Title: Arabidopsis thaliana LOX1 (Linoleate 9S-lipoxygenase 1)

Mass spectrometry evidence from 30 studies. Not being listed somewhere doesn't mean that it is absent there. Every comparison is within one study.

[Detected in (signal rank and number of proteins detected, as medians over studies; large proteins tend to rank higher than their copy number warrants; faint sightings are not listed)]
- seedling [rank 720 of 4400 (12 studies, middle half 460 to 1900)]
- root [rank 960 of 5700 (6 studies, 210 to 1700)]
- whole plant [rank 1400 of 4800 (4 studies, 730 to 2900)]
- shoot [rank 2100 of 6100 (2 studies, 670 to 3500)]
- seed [rank 1900 of 4600 (2 studies, 870 to 2900)]
- leaf [rank 2200 of 3700 (3 studies, 2100 to 2400)]

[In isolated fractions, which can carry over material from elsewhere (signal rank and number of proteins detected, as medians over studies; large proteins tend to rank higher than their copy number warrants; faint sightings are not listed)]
- cotyledon, soluble fraction [rank 150 of 1800 (1 study)]
- root, plasma membrane [rank 870 of 4800 (1 study)]

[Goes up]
- pNHP1 line vs wild type — leaves of 28-day-old Arabidopsis thaliana plants — 2.7× (n=3)
- pNHP2 line vs wild type — leaves of 28-day-old Arabidopsis thaliana plants — 2.1× (n=3)
- 48 h vs 26 h after imbibition — seeds of Arabidopsis thaliana Col-0 — 4.3× (n=3)
- lincomycin vs untreated, in Col-0 — 6-day-old Arabidopsis thaliana Col-0 seedlings — 2.4× (n=3)
- lincomycin vs untreated, in gun1-102 mutant — 6-day-old Arabidopsis thaliana gun1-102 mutant seedlings — 2.7× (n=3)
- nitrogen starvation vs control with nitrogen — Arabidopsis thaliana Col-0 plants — 1.9× (n=4)
- carbon starvation vs control with carbon, in atg5 knockout — Arabidopsis thaliana plants — 3.7× (n=4)
- nitrogen starvation vs control with nitrogen, in atg5 knockout — Arabidopsis thaliana plants — 2× (n=4)
- carbon starvation vs control with carbon, in atg7 knockout — Arabidopsis thaliana plants — 2.5× (n=4); this study has 3 more such comparisons

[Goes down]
- 10 mM KNO3 vs 1 mM KNO3, in Col-0 wild type — roots of 11-day-old Arabidopsis thaliana seedlings — 1.9× (n=4)
- 10 mM KNO3 vs 1 mM KNO3, in nlp7 mutant — roots of 11-day-old Arabidopsis thaliana seedlings — 2× (n=4)
- 10 mM KNO3 vs 1 mM KNO3, in anac mutant — roots of 11-day-old Arabidopsis thaliana seedlings — 1.6× (n=3)
- Cvi-0 vs Col-0, imbibed seeds, polysomal fraction — seeds of Arabidopsis thaliana accession Cvi-0 vs seeds of Arabidopsis thaliana accession Col-0 — 2.3× (n=3)